# pqqE – PqqA peptide cyclase in Pseudomonas putida

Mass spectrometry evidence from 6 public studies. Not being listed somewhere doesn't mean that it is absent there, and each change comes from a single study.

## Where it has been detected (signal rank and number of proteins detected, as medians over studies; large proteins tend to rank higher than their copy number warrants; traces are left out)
- cultured cells	#870 of 2300 (4 studies, 610 to 1900)

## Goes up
- glucose with acetate vs glucose alone [Pseudomonas putida KT2440 wild-type strain cultures]: 6x (n=3)
- 24 h vs 8 h in deepwell plates [Pseudomonas putida KT2440 engineered strain 2595]: 2.6x (n=3)
- 48 h vs 8 h in deepwell plates [Pseudomonas putida KT2440 engineered strain 2595]: 2x (n=3)

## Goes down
- isoprenol vs no isoprenol [Pseudomonas putida KT2440 strain HGL0496 cultured in M9 glucose medium]: 16x (n=3)
- isoprenol vs no isoprenol [Pseudomonas putida KT2440 strain HGL0500 cultured in M9 glucose medium]: 26x (n=3)
- isoprenol vs no isoprenol [Pseudomonas putida KT2440 strain HGL0638 cultured in M9 glucose medium]: 5.2x (n=3)
- isoprenol vs no isoprenol [Pseudomonas putida KT2440 strain HGL0640 cultured in M9 glucose medium]: 2x (n=3)
- CRISPRi of PP_0813, PP_0814 vs control strain [Pseudomonas putida KT2440 isoprenol-producing CRISPRi strains]: 7.2x (n=3)
- CRISPRi PP_0368+PP_0437 vs control strain [Pseudomonas putida KT2440 CRISPRi strains engineered for isoprenol production]: 14x (n=3)
- CRISPRi PP_0368+PP_0528+PP_0812 vs control strain [Pseudomonas putida KT2440 CRISPRi strains engineered for isoprenol production]: 3x (n=3)
- CRISPRi PP_0368+PP_0751+PP_0812+PP_0815 vs control strain [Pseudomonas putida KT2440 CRISPRi strains engineered for isoprenol production]: 3.1x (n=3)
- CRISPRi PP_0368+PP_0751+PP_4189 vs control strain [Pseudomonas putida KT2440 CRISPRi strains engineered for isoprenol production]: quantified only in control (n=3); this study has 14 more such comparisons